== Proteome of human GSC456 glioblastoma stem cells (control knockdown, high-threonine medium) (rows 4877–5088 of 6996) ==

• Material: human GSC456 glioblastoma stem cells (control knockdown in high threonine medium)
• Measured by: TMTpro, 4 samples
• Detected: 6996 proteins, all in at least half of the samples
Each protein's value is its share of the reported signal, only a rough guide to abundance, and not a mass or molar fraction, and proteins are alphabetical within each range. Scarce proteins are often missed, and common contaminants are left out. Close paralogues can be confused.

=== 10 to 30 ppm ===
• ABCA3 (Phospholipid-transporting ATPase ABCA3)
• ACTL8 (Actin-like protein 8)
• ADAM19 (Disintegrin and metalloproteinase domain-containing protein 19)
• AFG1L (AFG1-like ATPase)
• AGO1 (Protein argonaute-1)
• ALKBH1 (Nucleic acid dioxygenase ALKBH1)
• ANKRD13A (Ankyrin repeat domain-containing protein 13A)
• AP4E1 (AP-4 complex subunit epsilon-1)
• APBA2 (Amyloid-beta A4 precursor protein-binding family A member 2)
• APBB2 (Amyloid-beta A4 precursor protein-binding family B member 2)
• APOBEC3F (DNA dC->dU-editing enzyme APOBEC-3F)
• ARFRP1 (ADP-ribosylation factor-related protein 1)
• ARMC9 (LisH domain-containing protein ARMC9)
• ARPC3 (Actin-related protein 2/3 complex subunit 3)
• ATP1A3 (Sodium/potassium-transporting ATPase subunit alpha-3)
• ATP6V1F (V-type proton ATPase subunit F)
• AXIN1 (Axin-1)
• BANF1 (Barrier-to-autointegration factor)
• BCKDHB (2-oxoisovalerate dehydrogenase subunit beta, mitochondrial)
• BLTP3B (Bridge-like lipid transfer protein family member 3B)
• BRD7 (Bromodomain-containing protein 7)
• BRK1 (Protein BRICK1)
• BRSK2 (Serine/threonine-protein kinase BRSK2)
• BUB1B (Mitotic checkpoint serine/threonine-protein kinase BUB1 beta)
• C2CD2 (C2 domain-containing protein 2)
• CAPN7 (Calpain-7)
• CCNB2 (G2/mitotic-specific cyclin-B2)
• CD58 (Lymphocyte function-associated antigen 3)
• CD81 (Tetraspanin)
• CDK16 (Cyclin-dependent kinase 16)
• CDKN1B (Cyclin-dependent kinase inhibitor 1B)
• CDKN2AIPNL (CDKN2AIP N-terminal-like protein)
• CEBPB (CCAAT/enhancer-binding protein beta)
• CFAP97 (Cilia- and flagella-associated protein 97)
• CHTF18 (Chromosome transmission fidelity protein 18 homolog)
• COBLL1 (Cordon-bleu protein-like 1)
• COMMD3 (COMM domain-containing protein 3)
• COX19 (Cytochrome c oxidase assembly protein COX19)
• CREB1 (Cyclic AMP-responsive element-binding protein 1)
• CREBBP (CREB-binding protein)
• CYTH2 (Cytohesin-2)
• DAP (Death-associated protein 1)
• DDB2 (DNA damage-binding protein 2)
• DHRSX (Polyprenol dehydrogenase)
• DHX32 (Putative pre-mRNA-splicing factor ATP-dependent RNA helicase DHX32)
• DNAAF2 (Protein kintoun)
• DTL (Denticleless protein homolog)
• EMC4 (ER membrane protein complex subunit 4)
• ENG (Endoglin)
• EXOSC1 (Exosome complex component CSL4)
• FBXL18 (F-box/LRR-repeat protein 18)
• FBXO30 (F-box only protein 30)
• FBXO38 (F-box only protein 38)
• FBXO7 (F-box only protein 7)
• FMC1 (Protein FMC1 homolog)
• FPGT (Fucose-1-phosphate guanylyltransferase)
• GCC1 (GRIP and coiled-coil domain-containing protein 1)
• GLB1L2 (Beta-galactosidase-1-like protein 2)
• GM2A (Ganglioside GM2 activator)
• GNG4 (Guanine nucleotide-binding protein G(I)/G(S)/G(O) subunit gamma-4)
• GNG7 (Guanine nucleotide-binding protein G(I)/G(S)/G(O) subunit gamma-7)
• GRID1 (Glutamate receptor ionotropic, delta-1)
• GSTM4 (Glutathione S-transferase Mu 4)
• GTF3C2 (General transcription factor 3C polypeptide 2)
• hCG_1984214 (HCG1984214, isoform CRA_a)
• HIF1AN (Hypoxia-inducible factor 1-alpha inhibitor)
• HSP90AA4P (Putative heat shock protein HSP 90-alpha A4)
• IBA57 (Iron-sulfur cluster assembly factor IBA57, mitochondrial)
• IFT25 (Intraflagellar transport protein 25 homolog)
• IFT81 (Intraflagellar transport protein 81 homolog)
• INTS5 (Integrator complex subunit 5)
• IPO13 (Importin-13)
• IRAK4 (Interleukin-1 receptor-associated kinase 4)
• IRF3 (Interferon regulatory factor 3)
• ITM2C (Integral membrane protein 2C)
• KCTD12 (BTB/POZ domain-containing protein KCTD12)
• KIF15 (Kinesin-like protein KIF15)
• KIRREL1 (Kin of IRRE-like protein 1)
• KRAS (GTPase KRas)
• LACTB (Serine beta-lactamase-like protein LACTB, mitochondrial)
• LDAH (Lipid droplet-associated hydrolase)
• LENG1 (Leukocyte receptor cluster member 1)
• LGALS8 (Galectin-8)
• LIX1L (LIX1-like protein)
• LPGAT1 (Acyl-CoA:lysophosphatidylglycerol acyltransferase 1)
• LYRM4 (LYR motif-containing protein 4)
• MAIP1 (m-AAA protease-interacting protein 1, mitochondrial)
• MAN2A2 (Alpha-mannosidase 2x)
• MAPK11 (Mitogen-activated protein kinase 11)
• MAST3 (Microtubule-associated serine/threonine-protein kinase 3)
• MEAK7 (MTOR-associated protein MEAK7)
• MECR (Enoyl-[acyl-carrier-protein] reductase, mitochondrial)
• MED9 (Mediator of RNA polymerase II transcription subunit 9)
• METTL15 (12S rRNA N(4)-cytidine methyltransferase METTL15)
• METTL18 (Histidine protein methyltransferase 1 homolog)
• MICALL2 (MICAL-like protein 2)
• MPC2 (Mitochondrial pyruvate carrier)
• MPDU1 (Mannose-P-dolichol utilization defect 1 protein)
• MPV17 (MpV17 transgene, murine homolog, glomerulosclerosis, isoform CRA_d)
• MTMR10 (Myotubularin-related protein 10)
• MTMR14 (Phosphatidylinositol-3,5-bisphosphate 3-phosphatase MTMR14)
• NAF1 (H/ACA ribonucleoprotein complex non-core subunit NAF1)
• NFIX (Nuclear factor 1 X-type)
• NFRKB (Nuclear factor related to kappa-B-binding protein)
• NGLY1 (Peptide-N(4)-(N-acetyl-beta-glucosaminyl)asparagine amidase)
• NME7 (Nucleoside diphosphate kinase homolog 7)
• NSD2 (Histone-lysine N-methyltransferase NSD2)
• OARD1 (ADP-ribose glycohydrolase OARD1)
• OGFRL1 (Opioid growth factor receptor-like protein 1)
• ORMDL3 (ORM1-like protein 3)
• OSTF1 (Osteoclast-stimulating factor 1)
• PALM2-AKAP2 (PALM2-AKAP2 readthrough)
• PAWR (PRKC apoptosis WT1 regulator protein)
• PCNT (Pericentrin)
• PCYT1B (Choline-phosphate cytidylyltransferase B)
• PDCD2 (Programmed cell death protein 2)
• PGAP1 (GPI inositol-deacylase)
• PISD (Phosphatidylserine decarboxylase proenzyme, mitochondrial)
• PLD3 (5'-3' exonuclease PLD3)
• PNO1 (RNA-binding protein PNO1)
• POLG (DNA polymerase subunit gamma-1)
• POLR1B (DNA-directed RNA polymerase I subunit RPA2)
• POLR1G (DNA-directed RNA polymerase I subunit RPA34)
• POLR2G (DNA-directed RNA polymerase II subunit RPB7)
• PPP1R13B (Apoptosis-stimulating of p53 protein 1)
• PPP1R14B (Protein phosphatase 1 regulatory subunit 14B)
• PRKAB1 (5'-AMP-activated protein kinase subunit beta-1)
• PRPF38A (Pre-mRNA-splicing factor 38A)
• PRPF40B (PRP40 pre-mRNA processing factor 40 homolog B (Yeast), isoform CRA_a)
• PRUNE1 (Exopolyphosphatase PRUNE1)
• PTER (N-acetyltaurine hydrolase)
• PTTG1IP (Pituitary tumor-transforming gene 1 protein-interacting protein)
• PYGO1 (Pygopus homolog 1)
• RAB33B (Ras-related protein Rab-33B)
• RAB5IF (GEL complex subunit OPTI)
• RAB8B (Ras-related protein Rab-8B)
• RAF1 (RAF proto-oncogene serine/threonine-protein kinase)
• RANGRF (Ran guanine nucleotide release factor)
• RBM45 (RNA-binding protein 45)
• RBM7 (RNA binding motif protein 7, isoform CRA_c)
• RC3H1 (Roquin-1)
• RCOR2 (REST corepressor 2)
• RFX3 (Transcription factor RFX3)
• RIOK3 (Serine/threonine-protein kinase RIO3)
• RNASEL (2-5A-dependent ribonuclease)
• RNF5 (E3 ubiquitin-protein ligase RNF5)
• RNF7 (RING-box protein 2)
• RPLP1 (Large ribosomal subunit protein P1)
• RSBN1L (Lysine-specific demethylase RSBN1L)
• RSF1 (Remodeling and spacing factor 1)
• RSL24D1 (Probable ribosome biogenesis protein RLP24)
• S100A13 (Protein S100-A13)
• SAMD4B (Protein Smaug homolog 2)
• SEPHS2 (Selenide, water dikinase 2)
• SERF2 (Small EDRK-rich factor 2)
• SESN1 (Sestrin-1)
• SH3BP4 (SH3 domain-binding protein 4)
• SIKE1 (Suppressor of IKBKE 1)
• SIRPA (Tyrosine-protein phosphatase non-receptor type substrate 1)
• SIRT3 (NAD-dependent protein deacetylase sirtuin-3, mitochondrial)
• SLC1A4 (Neutral amino acid transporter A)
• SLC20A2 (Sodium-dependent phosphate transporter 2)
• SLIT1 (Slit homolog 1 protein)
• SLU7 (Pre-mRNA-splicing factor SLU7)
• SMG7 (Protein SMG7)
• SNCB (Beta-synuclein)
• SORL1 (Sortilin-related receptor)
• SPATA20 (Spermatogenesis-associated protein 20)
• SPCS1 (Signal peptidase complex subunit 1)
• SPRY4 (Protein sprouty homolog 4)
• STAT2 (Signal transducer and activator of transcription 2)
• STRIP2 (Striatin-interacting protein 2)
• SUMF1 (Formylglycine-generating enzyme)
• SYP (Synaptophysin)
• TAPBP (Tapasin)
• TGFBI (Transforming growth factor-beta-induced protein ig-h3)
• TMEM53 (Transmembrane protein 53)
• TNFRSF10B (Tumor necrosis factor receptor superfamily member 10B)
• TNIP1 (TNFAIP3-interacting protein 1)
• TOP1MT (DNA topoisomerase I, mitochondrial)
• TOP3A (DNA topoisomerase 3-alpha)
• TPK1 (Thiamin pyrophosphokinase 1)
• TRIM27 (Zinc finger protein RFP)
• TSSC4 (U5 small nuclear ribonucleoprotein TSSC4)
• TTC13 (Tetratricopeptide repeat protein 13)
• TUBA1C (Tubulin alpha chain)
• TYK2 (Tyrosine-protein kinase)
• TYSND1 (Peroxisomal leader peptide-processing protease)
• TYW3 (tRNA wybutosine-synthesizing protein 3 homolog)
• UBA52 (Ubiquitin-ribosomal protein eL40 fusion protein)
• UBAC2 (Ubiquitin-associated domain-containing protein 2)
• UBL7 (Ubiquitin-like protein 7)
• UPRT (Uracil phosphoribosyltransferase homolog)
• VAMP4 (Vesicle-associated membrane protein 4)
• VPS37B (Vacuolar protein sorting-associated protein 37B)
• VRK1 (Serine/threonine-protein kinase VRK1)
• WAC (WW domain-containing adapter protein with coiled-coil)
• WDFY3 (WD repeat and FYVE domain-containing protein 3)
• WIPF2 (WAS/WASL-interacting protein family member 2)
• WWC3 (Protein WWC3)
• YJU2 (Splicing factor YJU2)
• ZC3H8 (Zinc finger CCCH domain-containing protein 8)
• ZFAND5 (AN1-type zinc finger protein 5)
• ZFP36L1 (mRNA decay activator protein ZFP36L1)
• ZFYVE26 (Zinc finger FYVE domain-containing protein 26)
• ZNF148 (Zinc finger protein 148)
• ZNF217 (Zinc finger protein 217)
• ZNF512 (Zinc finger protein 512)
• ZNF608 (Zinc finger protein 608)
• ZNF722 (Zinc finger protein 722)
• ZNFX1 (NFX1-type zinc finger-containing protein 1)
• ZWINT (Outer kinetochore KNL1 complex subunit ZWINT)